Danio rerio Si:dkey-108k21.21 (zgc:153405)

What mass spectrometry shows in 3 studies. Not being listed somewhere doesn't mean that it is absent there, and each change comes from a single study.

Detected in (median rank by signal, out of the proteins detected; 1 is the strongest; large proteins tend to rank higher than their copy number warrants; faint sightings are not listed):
- larval trunk	#910 of 6800 (1 study)
- atrium	#1000 of 5300 (1 study)
- ventricle	#1700 of 5000 (1 study)

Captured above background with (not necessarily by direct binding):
- ventricles of adult zebrafish hearts; fully decellularized vs native whole ventricles: quantified only in fully decellularized (n=3)